**Nek3, Serine/threonine-protein kinase Nek3, Mus musculus**

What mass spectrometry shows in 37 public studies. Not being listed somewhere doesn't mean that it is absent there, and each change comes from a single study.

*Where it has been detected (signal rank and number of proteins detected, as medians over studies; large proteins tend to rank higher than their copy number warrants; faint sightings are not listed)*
- full-grown oocytes; no. 1500 of 4200 (1 study)
- MII oocytes; no. 1500 of 4200 (2 studies, 1200 to 1800)
- oocytes; no. 1600 of 3600 (4 studies, 1300 to 2200)
- mini-oocytes; no. 2600 of 6000 (1 study)
- late 2-cell embryo; no. 2500 of 5200 (2 studies, 1700 to 3200)
- oocytes and preimplantation embryos; no. 1800 of 2600 (1 study)
- testis; no. 3400 of 9600 (2 studies, 2100 to 4700)
- pluripotent stem cells; no. 3100 of 7000 (1 study)
- late 1-cell embryo; no. 2800 of 5200 (2 studies, 1800 to 3700)
- intestine; no. 2600 of 4500 (1 study)
- CGR8 cells; no. 3100 of 6000 (1 study)
- embryonic stem cells; no. 3500 of 6600 (6 studies, 2500 to 4700)
- CD8+ T cells; no. 3800 of 7700 (1 study)
- LM3 cells; no. 3500 of 5800 (1 study)
- spermatocytes; no. 3800 of 7000 (1 study)
- posterior presomitic mesoderm; no. 4000 of 7400 (1 study)
- anterior presomitic mesoderm; no. 4700 of 7500 (1 study)
- embryonic fibroblasts; no. 4800 of 7700 (1 study)
- podocytes; no. 4800 of 7400 (1 study)
- somites; no. 4900 of 7500 (1 study)
- spermatogonia; no. 5000 of 7300 (1 study)
- kidney; no. 6300 of 11000 (1 study)
- brain; no. 6600 of 11000 (1 study)
- liver; no. 6700 of 11000 (1 study)

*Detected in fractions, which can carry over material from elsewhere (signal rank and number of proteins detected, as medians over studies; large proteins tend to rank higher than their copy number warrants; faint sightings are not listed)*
- embryonic stem cells, chromatin; no. 1700 of 7900 (1 study)

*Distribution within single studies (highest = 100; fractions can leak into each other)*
- 4-cell embryo 100, late 2-cell embryo 97, MII oocytes 90, late 1-cell embryo 87, down to blastocyst 28

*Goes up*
- TLR9 ligand added vs none, in wild-type B cells stimulated with anti-IgM and anti-CD40, in splenic CD23+ B cells from mice, purified and stimulated in vitro: 1.3× (n=4)
- TLR9 ligand added vs none, in Rock1 knockout B cells stimulated with anti-IgM and anti-CD40, in splenic CD23+ B cells from mice, purified and stimulated in vitro: 1.6× (n=4)
- 50 nM rapamycin (40 h) vs DMSO in Ctu1 knockout cells, in mouse EPP2 pancreatic cancer cells with doxycycline-induced Cas9: 1.9× (n=5)
- 50 nM rapamycin (40 h) vs DMSO in Elp3 knockout cells, in mouse EPP2 pancreatic cancer cells with doxycycline-induced Cas9: 3.5× (n=5)
- Pkp2 conditional knockout vs control, in right ventricle of mice: 1.9× (n=5)
- 8 weeks vs 4 weeks of age, in spleen of C57BL/6J mice: 2.2× (n=10)

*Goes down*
- anti-CD40 (40 h) vs naive, in B cells purified from lymph nodes of adult C57BL/6 mice: 1.7× (n=3)
- anti-CD40 + IL-4 (40 h) vs naive, in B cells purified from lymph nodes of adult C57BL/6 mice: 1.9× (n=3)
- anti-IgM (40 h) vs naive, in B cells purified from lymph nodes of adult C57BL/6 mice: 16× (n=3)
- anti-IgM + anti-CD40 (40 h) vs naive, in B cells purified from lymph nodes of adult C57BL/6 mice: 21× (n=3); this study has 2 more such comparisons
- wild-type C. rodentium-attached cells (6 dpi) vs uninfected, in EpCAM+ colonic epithelial cells sorted from distal colon of C57BL/6 mice: 9.3× (n=3)
- CRM12 C. rodentium-attached cells (6 dpi) vs uninfected, in EpCAM+ colonic epithelial cells sorted from distal colon of C57BL/6 mice: 6.3× (n=3)
- C. rodentium-attached vs non-attached cells, wild-type infection at 6 dpi, in EpCAM+ colonic epithelial cells sorted from distal colon of C57BL/6 mice: 1.8× (n=3)
- C. rodentium-attached vs non-attached cells, CRM12 infection at 6 dpi, in EpCAM+ colonic epithelial cells sorted from distal colon of C57BL/6 mice: 1.7× (n=3)
- epiblast-like stem cells (72 h) vs 2iL ground state, in mouse E14Tg2a embryonic stem cells: quantified only in 2iL ground state (n=3)
- 2iL to serum/LIF for 1 day vs 2iL, in mouse E14Tg2a embryonic stem cells: 1.6× (n=3)
- 2iL to serum/LIF for 7 days vs 2iL, in mouse E14Tg2a embryonic stem cells: quantified only in 2iL ground state (n=3)
- wild-type Citrobacter rodentium infection vs uninfected, in intestinal epithelial cells isolated from the colon of mice: 2× (n=2)
- 4 weeks vs 1 week of age, in kidney of C57BL/6J mice: 1.5× (n=10)
- hepatocyte Tsc1 knockout with RagA GTP vs wild type, in livers of adult female mice after 24 h fasting: 1.4× (n=4)
- low arginine vs normal arginine medium, both with DMSO, in mouse MBEC4 brain microvascular endothelial cells: 1.7× (n=3)
- 4F mini-oocytes (day 21) vs in vivo fully grown oocytes, in oocyte-like cells (mini-oocytes) induced in culture from mouse embryonic stem cells vs fully grown oocytes collected from ovaries of mice: 2.5× (n=3)
- 8F mini-oocytes (day 21) vs in vivo fully grown oocytes, in oocyte-like cells (mini-oocytes) induced in culture from mouse embryonic stem cells vs fully grown oocytes collected from ovaries of mice: 2.5× (n=3)